Title: Cricetulus griseus RNA-binding protein with serine-rich domain 1 (I79_017721)

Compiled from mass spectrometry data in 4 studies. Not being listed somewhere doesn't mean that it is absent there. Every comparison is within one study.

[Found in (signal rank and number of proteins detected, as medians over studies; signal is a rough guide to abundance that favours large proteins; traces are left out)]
• CHO-K1GS cells [no. 690 of 4700 (1 study)]
• V79 cells [no. 1200 of 2200 (1 study)]
• CHO-K1 cells [no. 2000 of 4400 (3 studies, 500 to 2200)]